**Rhodotorula toruloides DUF952 domain protein (RHTO_05379)**

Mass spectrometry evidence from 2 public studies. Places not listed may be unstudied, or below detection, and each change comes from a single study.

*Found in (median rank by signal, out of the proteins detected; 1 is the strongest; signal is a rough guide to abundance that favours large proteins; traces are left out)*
• cultured cells; no. 1600 of 3000 (2 studies, 1500 to 1700)

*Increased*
• 120 h stationary phase vs 48 h exponential phase [Rhodotorula toruloides cells grown on xylose in batch bioreactors]: 2.3-fold (n=3)
• 168 h late stationary phase vs 48 h exponential phase [Rhodotorula toruloides cells grown on xylose in batch bioreactors]: 1.6-fold (n=3)